**SRPRB, Signal recognition particle receptor subunit beta, Oryctolagus cuniculus [G1STG2]**

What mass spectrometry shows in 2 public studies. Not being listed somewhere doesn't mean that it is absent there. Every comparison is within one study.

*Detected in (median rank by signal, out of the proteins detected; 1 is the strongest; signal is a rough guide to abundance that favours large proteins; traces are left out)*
• liver (Oryctolagus cuniculus with Rabbit haemorrhagic disease virus) — #590 of 1200 (1 study)
• heart left ventricle — #1300 of 4300 (1 study)
• liver — #700 of 1100 (1 study)